== Chondroitin sulfate synthase 2 (Chpf), Mus musculus ==

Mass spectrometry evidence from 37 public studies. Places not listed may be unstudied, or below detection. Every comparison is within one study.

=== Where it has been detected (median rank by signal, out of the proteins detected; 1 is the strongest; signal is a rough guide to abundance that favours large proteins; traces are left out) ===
testis	#2700 of 8900 (2 studies, 490 to 4900)
embryonic fibroblasts	#2800 of 6800 (8 studies, middle half 2000 to 3800)
small cell lung cancer cells	#2900 of 5700 (1 study)
ovary	#3800 of 7900 (1 study)
fibroblasts	#3800 of 7900 (1 study)
CD8+ T cells	#3700 of 7300 (2 studies, 3100 to 4400)
B16-F10 cells	#4000 of 7400 (1 study)
cortical neurons	#4400 of 8600 (1 study)
lung tumor	#3800 of 5500 (1 study)
thoracic aorta	#4500 of 7900 (1 study)
cardiac outflow tract	#4100 of 6200 (1 study)
pancreatic islets	#4600 of 7200 (2 studies, 4000 to 5200)
Neuro-2a cells	#4700 of 7200 (2 studies)
hippocampus	#4800 of 7300 (1 study)
primary neurons	#5500 of 9200 (1 study)
somites	#5400 of 7800 (1 study)
posterior presomitic mesoderm	#5400 of 7800 (1 study)
anterior presomitic mesoderm	#5500 of 7800 (1 study)

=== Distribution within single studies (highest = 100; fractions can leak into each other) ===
fractions of neural stem cells: nucleus 100, whole 20

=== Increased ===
48 h of epiblast-like cell induction vs untreated [mouse embryonic stem cells (E14TG2a) differentiated towards epiblast-like cells]: 2× (n=4)
72 h of epiblast-like cell induction vs untreated [mouse embryonic stem cells (E14TG2a) differentiated towards epiblast-like cells]: 1.7× (n=4)
epiblast-like cells (48 h differentiation) vs naive embryonic stem cells, both wild type [epiblast-like cells differentiated for 48 h from mouse J1 embryonic stem cells vs naive mouse J1 embryonic stem cells cultured in 2i/LIF]: 1.9× (n=3)
round spermatids vs late diplotene spermatocytes [sorted male germ cells from mouse testis]: 1.8× (n=3)
zygotene vs leptotene spermatocytes [sorted male germ cells from mouse testis]: 12× (n=3)
early pachytene vs zygotene spermatocytes [sorted male germ cells from mouse testis]: 1.8× (n=3)
early diplotene vs late pachytene spermatocytes [sorted male germ cells from mouse testis]: 16× (n=3)

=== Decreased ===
rapamycin vs no rapamycin, both with anti-IgM + anti-CD40 + IL-4 [primary B cells from mouse lymph nodes, activated in culture]: quantified only in IgM+CD40+IL-4 (n=3)
TLR9 ligand added vs none, in wild-type B cells stimulated with anti-IgM and anti-CD40 [splenic CD23+ B cells from mice, purified and stimulated in vitro]: 1.8× (n=4)
TLR9 ligand added vs none, in Rock1 knockout B cells stimulated with anti-IgM and anti-CD40 [splenic CD23+ B cells from mice, purified and stimulated in vitro]: 1.7× (n=4)
200 nM halofuginone (5 h) vs untreated, in eIF2α S/S cells [mouse embryonic fibroblasts with wild-type eIF2α (S/S)]: 1.5× (n=2)
Ndufs4 knockout vs non-targeting control [allograft tumors of mouse melanoma cells grown in C57BL/6 mice]: 1.3× (n=4)

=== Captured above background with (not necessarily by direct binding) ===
SSBP1 antibody vs PABPC1 antibody [antibody-guided proximity-labeling pull-downs from mouse RAW264.7 macrophage cells]: 2.6× (n=3)

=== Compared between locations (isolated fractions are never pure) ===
MoVes vs small EVs [extracellular vesicles from mouse 4T1 breast cancer cells]: 2.8× higher (n=3)
nucleus vs whole cell input [mouse neural stem cells]: 4.5× higher (n=4)